Title: Chlamydomonas reinhardtii PYK3, Pyruvate kinase___(1 of 2) PTHR11817//PTHR11817:SF3 - PYRUVATE KINASE // PYRUVATE KINASE

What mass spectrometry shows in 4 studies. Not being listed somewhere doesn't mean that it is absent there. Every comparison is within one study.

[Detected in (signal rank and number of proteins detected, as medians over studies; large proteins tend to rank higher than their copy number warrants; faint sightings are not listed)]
cultured cells: #1700 of 2900 (4 studies, 1400 to 2000)

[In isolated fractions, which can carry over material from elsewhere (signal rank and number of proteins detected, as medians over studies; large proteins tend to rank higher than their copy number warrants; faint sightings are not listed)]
cilia: #63 of 940 (1 study)

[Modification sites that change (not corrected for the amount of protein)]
S70 phosphorylation (CHLRE_05g234700v5): high light for 24 h vs normal light — Chlamydomonas reinhardtii cells grown photoautotrophically in TP medium (strains CC-124, CC-125 and CC-4375 IFT46::YFP) — 3x lower (n=12)